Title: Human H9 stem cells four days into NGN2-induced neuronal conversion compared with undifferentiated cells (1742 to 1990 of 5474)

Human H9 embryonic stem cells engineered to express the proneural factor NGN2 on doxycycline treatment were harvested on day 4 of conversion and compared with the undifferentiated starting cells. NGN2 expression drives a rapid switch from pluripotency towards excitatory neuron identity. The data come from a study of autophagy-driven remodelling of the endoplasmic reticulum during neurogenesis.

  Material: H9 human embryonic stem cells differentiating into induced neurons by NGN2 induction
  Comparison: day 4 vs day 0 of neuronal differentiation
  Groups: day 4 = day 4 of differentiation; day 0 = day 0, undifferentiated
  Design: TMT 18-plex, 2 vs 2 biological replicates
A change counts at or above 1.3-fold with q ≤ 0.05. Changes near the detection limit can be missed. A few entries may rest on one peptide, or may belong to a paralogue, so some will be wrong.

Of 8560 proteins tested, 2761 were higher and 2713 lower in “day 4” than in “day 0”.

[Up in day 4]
{"gene": "EFHD2", "accession": "Q96C19", "factor": "2.4x"}
{"gene": "DRAM2", "accession": "Q6UX65", "factor": "2.4x"}
{"gene": "PARD3B", "accession": "Q8TEW8", "factor": "2.4x"}
{"gene": "BCL7A", "accession": "Q4VC05", "factor": "2.4x"}
{"gene": "ACADS", "accession": "P16219", "factor": "2.4x"}
{"gene": "TGFB1", "accession": "P01137", "factor": "2.4x"}
{"gene": "LDB1", "accession": "Q86U70", "factor": "2.4x"}
{"gene": "ARHGAP10", "accession": "A1A4S6", "factor": "2.4x"}
{"gene": "ATP7A", "accession": "Q04656", "factor": "2.4x"}
{"gene": "SCAPER", "accession": "Q9BY12", "factor": "2.4x"}
{"gene": "SEMA6D", "accession": "Q8NFY4", "factor": "2.4x"}
{"gene": "THNSL1", "accession": "Q8IYQ7", "factor": "2.4x"}
{"gene": "POTEI", "accession": "P0CG38", "factor": "2.4x"}
{"gene": "DOP1B", "accession": "Q9Y3R5", "factor": "2.4x"}
{"gene": "LSAMP", "accession": "Q13449", "factor": "2.4x"}
{"gene": "ONECUT1", "accession": "Q9UBC0", "factor": "2.4x"}
{"gene": "NAPA", "accession": "P54920", "factor": "2.4x"}
{"gene": "ATP2A3", "accession": "Q93084", "factor": "2.4x"}
{"gene": "PPME1", "accession": "Q9Y570", "factor": "2.4x"}
{"gene": "TRIM68", "accession": "Q6AZZ1", "factor": "2.4x"}
{"gene": "TOLLIP", "accession": "Q9H0E2", "factor": "2.4x"}
{"gene": "TST", "accession": "Q16762", "factor": "2.4x"}
{"gene": "STX2", "accession": "P32856", "factor": "2.4x"}
{"gene": "NT5DC3", "accession": "Q86UY8", "factor": "2.4x"}
{"gene": "SSH1", "accession": "Q8WYL5", "factor": "2.4x"}
{"gene": "APOOL", "accession": "Q6UXV4", "factor": "2.4x"}
{"gene": "VAMP2", "accession": "P63027", "factor": "2.4x"}
{"gene": "CRTC1", "accession": "Q6UUV9", "factor": "2.4x"}
{"gene": "ABHD3", "accession": "Q8WU67", "factor": "2.4x"}
{"gene": "DENND5B", "accession": "Q6ZUT9", "factor": "2.4x"}
{"gene": "ZBTB5", "accession": "O15062", "factor": "2.4x"}
{"gene": "NAPB", "accession": "Q9H115", "factor": "2.4x"}
{"gene": "ZNF423", "accession": "Q2M1K9", "factor": "2.4x"}
{"gene": "UAP1", "accession": "Q16222", "factor": "2.4x"}
{"gene": "MTCL2", "accession": "O94964", "factor": "2.4x"}
{"gene": "SMAP2", "accession": "Q8WU79", "factor": "2.4x"}
{"gene": "CALCOCO2", "accession": "Q13137", "factor": "2.4x"}
{"gene": "SOAT1", "accession": "P35610", "factor": "2.4x"}
{"gene": "STMN1", "accession": "P16949", "factor": "2.4x"}
{"gene": "HP1BP3", "accession": "Q5SSJ5", "factor": "2.4x"}
{"gene": "ME3", "accession": "Q16798", "factor": "2.4x"}
{"gene": "ME1", "accession": "P48163", "factor": "2.4x"}
{"gene": "GUSB", "accession": "P08236", "factor": "2.4x"}
{"gene": "GPR108", "accession": "Q9NPR9", "factor": "2.4x"}
{"gene": "DLC1", "accession": "Q96QB1", "factor": "2.3x"}
{"gene": "PCDHGB1", "accession": "Q9Y5G3", "factor": "2.3x"}
{"gene": "RAB11FIP2", "accession": "Q7L804", "factor": "2.3x"}
{"gene": "TKFC", "accession": "Q3LXA3", "factor": "2.3x"}
{"gene": "DAPK1", "accession": "P53355", "factor": "2.3x"}
{"gene": "EPHB2", "accession": "P29323", "factor": "2.3x"}
{"gene": "GBA1", "accession": "P04062", "factor": "2.3x"}
{"gene": "OSCP1", "accession": "Q8WVF1", "factor": "2.3x"}
{"gene": "DCAF5", "accession": "Q96JK2", "factor": "2.3x"}
{"gene": "USP31", "accession": "Q70CQ4", "factor": "2.3x"}
{"gene": "VHL", "accession": "P40337", "factor": "2.3x"}
{"gene": "SCARF2", "accession": "Q96GP6", "factor": "2.3x"}
{"gene": "DPYD", "accession": "Q12882", "factor": "2.3x"}
{"gene": "MAML3", "accession": "Q96JK9", "factor": "2.3x"}
{"gene": "DDB2", "accession": "Q92466", "factor": "2.3x"}
{"gene": "ZKSCAN1", "accession": "P17029", "factor": "2.3x"}
{"gene": "CAPN7", "accession": "Q9Y6W3", "factor": "2.3x"}
{"gene": "COL5A1", "accession": "P20908", "factor": "2.3x"}
{"gene": "GALNS", "accession": "P34059", "factor": "2.3x"}
{"gene": "HINT2", "accession": "Q9BX68", "factor": "2.3x"}
{"gene": "EHHADH", "accession": "Q08426", "factor": "2.3x"}
{"gene": "PSMD10", "accession": "O75832", "factor": "2.3x"}
{"gene": "KDELR1", "accession": "P24390", "factor": "2.3x"}
{"gene": "STRADB", "accession": "Q9C0K7", "factor": "2.3x"}
{"gene": "RNPEP", "accession": "Q9H4A4", "factor": "2.3x"}
{"gene": "ZFYVE16", "accession": "Q7Z3T8", "factor": "2.3x"}
{"gene": "PPP1CB", "accession": "P62140", "factor": "2.3x"}
{"gene": "RABEP2", "accession": "Q9H5N1", "factor": "2.3x"}
{"gene": "MPPED2", "accession": "Q15777", "factor": "2.3x"}
{"gene": "BBS7", "accession": "Q8IWZ6", "factor": "2.3x"}
{"gene": "C2CD2L", "accession": "O14523", "factor": "2.3x"}
{"gene": "USP47", "accession": "Q96K76", "factor": "2.3x"}
{"gene": "ZNF654", "accession": "Q8IZM8", "factor": "2.3x"}
{"gene": "MCC", "accession": "P23508", "factor": "2.3x"}
{"gene": "GALNT16", "accession": "Q8N428", "factor": "2.3x"}
{"gene": "LAMP2", "accession": "P13473", "factor": "2.3x"}
{"gene": "APPBP2", "accession": "Q92624", "factor": "2.3x"}
{"gene": "KIAA1191", "accession": "Q96A73", "factor": "2.3x"}
{"gene": "CSGALNACT2", "accession": "Q8N6G5", "factor": "2.3x"}
{"gene": "FN3KRP", "accession": "Q9HA64", "factor": "2.3x"}
{"gene": "ATP2B4", "accession": "P23634", "factor": "2.3x"}
{"gene": "ACBD7", "accession": "Q8N6N7", "factor": "2.3x"}
{"gene": "AKR1C1", "accession": "Q04828", "factor": "2.3x"}
{"gene": "KICS2", "accession": "Q96MD2", "factor": "2.3x"}
{"gene": "PKM", "accession": "P14618", "factor": "2.3x"}
{"gene": "UFC1", "accession": "Q9Y3C8", "factor": "2.3x"}
{"gene": "ACTR1B", "accession": "P42025", "factor": "2.3x"}
{"gene": "ATG12", "accession": "O94817", "factor": "2.3x"}
{"gene": "AHDC1", "accession": "Q5TGY3", "factor": "2.3x"}
{"gene": "HSD11B1L", "accession": "Q7Z5J1", "factor": "2.3x"}
{"gene": "COQ7", "accession": "Q99807", "factor": "2.3x"}
{"gene": "SLC26A2", "accession": "P50443", "factor": "2.3x"}
{"gene": "QDPR", "accession": "P09417", "factor": "2.3x"}
{"gene": "UBE2Q2", "accession": "Q8WVN8", "factor": "2.3x"}
{"gene": "TMX4", "accession": "Q9H1E5", "factor": "2.3x"}
{"gene": "GABPB2", "accession": "Q8TAK5", "factor": "2.3x"}
{"gene": "GNG7", "accession": "O60262", "factor": "2.3x"}
{"gene": "ZNF148", "accession": "Q9UQR1", "factor": "2.3x"}
{"gene": "PLCD3", "accession": "Q8N3E9", "factor": "2.3x"}
{"gene": "NCOA6", "accession": "Q14686", "factor": "2.3x"}
{"gene": "HTRA2", "accession": "O43464", "factor": "2.3x"}
{"gene": "GKAP1", "accession": "Q5VSY0", "factor": "2.3x"}
{"gene": "RB1", "accession": "P06400", "factor": "2.3x"}
{"gene": "WDR37", "accession": "Q9Y2I8", "factor": "2.3x"}
{"gene": "PHAF1", "accession": "Q9BSU1", "factor": "2.3x"}
{"gene": "GSTK1", "accession": "Q9Y2Q3", "factor": "2.3x"}
{"gene": "BAIAP2", "accession": "I3L4C2", "factor": "2.3x"}
{"gene": "VWA5B2", "accession": "Q8N398", "factor": "2.3x"}
{"gene": "VPS13C", "accession": "Q709C8", "factor": "2.3x"}
{"gene": "TRAM2", "accession": "Q15035", "factor": "2.3x"}
{"gene": "CCDC50", "accession": "Q8IVM0", "factor": "2.3x"}
{"gene": "LRRC42", "accession": "Q9Y546", "factor": "2.3x"}
{"gene": "RABGAP1", "accession": "Q9Y3P9", "factor": "2.3x"}
{"gene": "TTC28", "accession": "Q96AY4", "factor": "2.3x"}
{"gene": "CBFB", "accession": "Q13951", "factor": "2.3x"}
{"gene": "RBBP9", "accession": "O75884", "factor": "2.3x"}
{"gene": "XPC", "accession": "Q01831", "factor": "2.3x"}
{"gene": "GCHFR", "accession": "P30047", "factor": "2.3x"}
{"gene": "PLEKHA6", "accession": "Q9Y2H5", "factor": "2.3x"}
{"gene": "PLCL2", "accession": "Q9UPR0", "factor": "2.3x"}

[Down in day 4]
{"symbol": "RRP36", "accession": "Q96EU6", "factor": "2.3x"}
{"symbol": "NHERF1", "accession": "O14745", "factor": "2.3x"}
{"symbol": "TMEM135", "accession": "Q86UB9", "factor": "2.2x"}
{"symbol": "HSPA9", "accession": "P38646", "factor": "2.2x"}
{"symbol": "AAAS", "accession": "Q9NRG9", "factor": "2.2x"}
{"symbol": "RRS1", "accession": "Q15050", "factor": "2.2x"}
{"symbol": "NCL", "accession": "P19338", "factor": "2.2x"}
{"symbol": "UTP11", "accession": "Q9Y3A2", "factor": "2.2x"}
{"symbol": "FAM98A", "accession": "Q8NCA5", "factor": "2.2x"}
{"symbol": "RNF149", "accession": "Q8NC42", "factor": "2.2x"}
{"symbol": "NAP1L3", "accession": "Q99457", "factor": "2.2x"}
{"symbol": "CLIC1", "accession": "O00299", "factor": "2.2x"}
{"symbol": "NSD1", "accession": "Q96L73", "factor": "2.2x"}
{"symbol": "UBE2G1", "accession": "P62253", "factor": "2.2x"}
{"symbol": "CDR2L", "accession": "Q86X02", "factor": "2.2x"}
{"symbol": "SCG5", "accession": "P05408", "factor": "2.2x"}
{"symbol": "AKAP1", "accession": "Q92667", "factor": "2.2x"}
{"symbol": "PDXDC1", "accession": "Q6P996", "factor": "2.2x"}
{"symbol": "OGDHL", "accession": "Q9ULD0", "factor": "2.2x"}
{"symbol": "DHCR24", "accession": "Q15392", "factor": "2.2x"}
{"symbol": "NOL7", "accession": "Q9UMY1", "factor": "2.2x"}
{"symbol": "WDR4", "accession": "P57081", "factor": "2.2x"}
{"symbol": "EHD3", "accession": "Q9NZN3", "factor": "2.2x"}
{"symbol": "ABCF2", "accession": "Q9UG63", "factor": "2.2x"}
{"symbol": "TFB1M", "accession": "Q8WVM0", "factor": "2.2x"}
{"symbol": "SRXN1", "accession": "Q9BYN0", "factor": "2.2x"}
{"symbol": "ATF7IP2", "accession": "Q5U623", "factor": "2.2x"}
{"symbol": "CDON", "accession": "Q4KMG0", "factor": "2.2x"}
{"symbol": "CALB1", "accession": "P05937", "factor": "2.2x"}
{"symbol": "CCNA2", "accession": "P20248", "factor": "2.2x"}
{"symbol": "DDX24", "accession": "Q9GZR7", "factor": "2.2x"}
{"symbol": "ARPC1B", "accession": "O15143", "factor": "2.2x"}
{"symbol": "TNIK", "accession": "Q9UKE5", "factor": "2.2x"}
{"symbol": "ZNF280B", "accession": "Q86YH2", "factor": "2.2x"}
{"symbol": "MUTYH", "accession": "Q9UIF7", "factor": "2.2x"}
{"symbol": "EMB", "accession": "Q6PCB8", "factor": "2.2x"}
{"symbol": "MMP16", "accession": "P51512", "factor": "2.2x"}
{"symbol": "NME4", "accession": "O00746", "factor": "2.2x"}
{"symbol": "FEM1C", "accession": "Q96JP0", "factor": "2.2x"}
{"symbol": "SUPT16H", "accession": "Q9Y5B9", "factor": "2.2x"}
{"symbol": "ARHGAP12", "accession": "Q8IWW6", "factor": "2.2x"}
{"symbol": "DDX27", "accession": "Q96GQ7", "factor": "2.2x"}
{"symbol": "SETD6", "accession": "Q8TBK2", "factor": "2.2x"}
{"symbol": "KDM2A", "accession": "Q9Y2K7", "factor": "2.2x"}
{"symbol": "TMEM39A", "accession": "Q9NV64", "factor": "2.2x"}
{"symbol": "CENPV", "accession": "Q7Z7K6", "factor": "2.2x"}
{"symbol": "CTNNAL1", "accession": "Q9UBT7", "factor": "2.2x"}
{"symbol": "C1GALT1C1", "accession": "Q96EU7", "factor": "2.2x"}
{"symbol": "NUP42", "accession": "O15504", "factor": "2.2x"}
{"symbol": "SYNJ2", "accession": "O15056", "factor": "2.2x"}
{"symbol": "ALMS1", "accession": "Q8TCU4", "factor": "2.2x"}
{"symbol": "NOP58", "accession": "Q9Y2X3", "factor": "2.2x"}
{"symbol": "TCERG1", "accession": "O14776", "factor": "2.2x"}
{"symbol": "MB21D2", "accession": "Q8IYB1", "factor": "2.2x"}
{"symbol": "JAM3", "accession": "Q9BX67", "factor": "2.2x"}
{"symbol": "FADS1", "accession": "O60427", "factor": "2.2x"}
{"symbol": "CGNL1", "accession": "Q0VF96", "factor": "2.2x"}
{"symbol": "ADSS2", "accession": "P30520", "factor": "2.2x"}
{"symbol": "SNX10", "accession": "Q9Y5X0", "factor": "2.2x"}
{"symbol": "SLC4A7", "accession": "Q9Y6M7", "factor": "2.2x"}
{"symbol": "PRPF40A", "accession": "O75400", "factor": "2.2x"}
{"symbol": "PASK", "accession": "Q96RG2", "factor": "2.2x"}
{"symbol": "NSA2", "accession": "O95478", "factor": "2.2x"}
{"symbol": "ORC2", "accession": "Q13416", "factor": "2.2x"}
{"symbol": "EIF3A", "accession": "Q14152", "factor": "2.2x"}
{"symbol": "MAOA", "accession": "P21397", "factor": "2.2x"}
{"symbol": "TMEM129", "accession": "A0AVI4", "factor": "2.2x"}
{"symbol": "UQCRQ", "accession": "O14949", "factor": "2.2x"}
{"symbol": "MTARC1", "accession": "Q5VT66", "factor": "2.2x"}
{"symbol": "ALG13", "accession": "Q9NP73", "factor": "2.2x"}
{"symbol": "FADD", "accession": "Q13158", "factor": "2.2x"}
{"symbol": "ESPN", "accession": "B1AK53", "factor": "2.2x"}
{"symbol": "CASP3", "accession": "P42574", "factor": "2.2x"}
{"symbol": "NOP56", "accession": "O00567", "factor": "2.2x"}
{"symbol": "SRRM2", "accession": "Q9UQ35", "factor": "2.2x"}
{"symbol": "RRAS2", "accession": "P62070", "factor": "2.2x"}
{"symbol": "CDCP1", "accession": "Q9H5V8", "factor": "2.1x"}
{"symbol": "LSM14B", "accession": "Q9BX40", "factor": "2.1x"}
{"symbol": "CUTC", "accession": "Q9NTM9", "factor": "2.1x"}
{"symbol": "PRR36", "accession": "Q9H6K5", "factor": "2.1x"}
{"symbol": "TFE3", "accession": "P19532", "factor": "2.1x"}
{"symbol": "EHMT2", "accession": "Q96KQ7", "factor": "2.1x"}
{"symbol": "RBM41", "accession": "Q96IZ5", "factor": "2.1x"}
{"symbol": "RPL6", "accession": "Q02878", "factor": "2.1x"}
{"symbol": "MTA3", "accession": "Q9BTC8", "factor": "2.1x"}
{"symbol": "ZDHHC7", "accession": "Q9NXF8", "factor": "2.1x"}
{"symbol": "SNAPC1", "accession": "Q16533", "factor": "2.1x"}
{"symbol": "ZNF680", "accession": "Q8NEM1", "factor": "2.1x"}
{"symbol": "RPL35", "accession": "P42766", "factor": "2.1x"}
{"symbol": "AK6", "accession": "Q9Y3D8", "factor": "2.1x"}
{"symbol": "SLC4A2", "accession": "P04920", "factor": "2.1x"}
{"symbol": "SKA1", "accession": "Q96BD8", "factor": "2.1x"}
{"symbol": "AOX1", "accession": "Q06278", "factor": "2.1x"}
{"symbol": "LMTK3", "accession": "Q96Q04", "factor": "2.1x"}
{"symbol": "DCAF13", "accession": "Q9NV06", "factor": "2.1x"}
{"symbol": "SERBP1", "accession": "Q8NC51", "factor": "2.1x"}
{"symbol": "ZMYND8", "accession": "Q9ULU4", "factor": "2.1x"}
{"symbol": "ATL3", "accession": "Q6DD88", "factor": "2.1x"}
{"symbol": "TMEM59", "accession": "Q9BXS4", "factor": "2.1x"}
{"symbol": "CC2D1A", "accession": "Q6P1N0", "factor": "2.1x"}
{"symbol": "DNAAF2", "accession": "Q9NVR5", "factor": "2.1x"}
{"symbol": "FBXO2", "accession": "Q9UK22", "factor": "2.1x"}
{"symbol": "NMI", "accession": "Q13287", "factor": "2.1x"}
{"symbol": "RCN3", "accession": "Q96D15", "factor": "2.1x"}
{"symbol": "SLC4A8", "accession": "Q2Y0W8", "factor": "2.1x"}
{"symbol": "TSR1", "accession": "Q2NL82", "factor": "2.1x"}
{"symbol": "PHLPP1", "accession": "O60346", "factor": "2.1x"}
{"symbol": "GAPDH", "accession": "P04406", "factor": "2.1x"}
{"symbol": "MSH6", "accession": "P52701", "factor": "2.1x"}
{"symbol": "CTSC", "accession": "P53634", "factor": "2.1x"}
{"symbol": "BORA", "accession": "Q6PGQ7", "factor": "2.1x"}
{"symbol": "RPL27", "accession": "P61353", "factor": "2.1x"}
{"symbol": "ACSL4", "accession": "O60488", "factor": "2.1x"}
{"symbol": "NGRN", "accession": "Q9NPE2", "factor": "2.1x"}
{"symbol": "PYCR1", "accession": "P32322", "factor": "2.1x"}
{"symbol": "RAB3IL1", "accession": "Q8TBN0", "factor": "2.1x"}
{"symbol": "DALRD3", "accession": "Q5D0E6", "factor": "2.1x"}
{"symbol": "DBI", "accession": "P07108", "factor": "2.1x"}
{"symbol": "PIK3C2A", "accession": "O00443", "factor": "2.1x"}
{"symbol": "ARHGAP18", "accession": "Q8N392", "factor": "2.1x"}
{"symbol": "TDP1", "accession": "Q9NUW8", "factor": "2.1x"}
{"symbol": "SLC7A5", "accession": "Q01650", "factor": "2.1x"}
{"symbol": "IPO4", "accession": "Q8TEX9", "factor": "2.1x"}
{"symbol": "NDC1", "accession": "Q9BTX1", "factor": "2.1x"}
{"symbol": "ANKRD27", "accession": "Q96NW4", "factor": "2.1x"}